== CHAC2 (Gamma-glutamylcyclotransferase) in Chlorocebus sabaeus ==

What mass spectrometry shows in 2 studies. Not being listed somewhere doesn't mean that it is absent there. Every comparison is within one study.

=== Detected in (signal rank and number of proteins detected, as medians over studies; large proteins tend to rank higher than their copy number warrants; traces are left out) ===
Vero E6 cells (Chlorocebus sabaeus with Severe acute respiratory syndrome coronavirus 2); rank 2400 of 6100 (1 study)
Vero E6 cells; rank 2700 of 6100 (1 study)
COS-7 cells; rank 5400 of 7900 (1 study)